**manB, Mannose-1-phosphate guanylyltransferase in Mycobacterium tuberculosis**

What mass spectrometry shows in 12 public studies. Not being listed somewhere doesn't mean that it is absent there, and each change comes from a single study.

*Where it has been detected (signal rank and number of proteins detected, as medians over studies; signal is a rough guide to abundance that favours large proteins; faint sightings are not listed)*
• cultured cells; #470 of 2000 (11 studies, middle half 380 to 520)

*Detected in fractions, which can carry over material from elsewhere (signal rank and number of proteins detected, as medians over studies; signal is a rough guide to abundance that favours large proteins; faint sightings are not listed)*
• cultured cells, culture medium; #220 of 780 (1 study)

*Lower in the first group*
• acid stress pH 4.5 vs pH 6.5 [culture filtrate of Mycobacterium tuberculosis clinical isolate S169 cultures]: 2.4-fold (n=3)